## gltX (Glutamate--tRNA ligase) in Mycolicibacterium smegmatis

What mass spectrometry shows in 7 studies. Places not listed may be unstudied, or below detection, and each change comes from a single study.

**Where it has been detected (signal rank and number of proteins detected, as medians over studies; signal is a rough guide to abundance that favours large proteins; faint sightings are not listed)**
- cultured cells; #320 of 3200 (6 studies, 210 to 480)

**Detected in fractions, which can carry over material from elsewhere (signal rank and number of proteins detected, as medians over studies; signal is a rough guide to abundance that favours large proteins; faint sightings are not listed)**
- cultured cells, soluble fraction; #95 of 1600 (1 study)
- cultured cells, ribosomes; #700 of 3100 (1 study)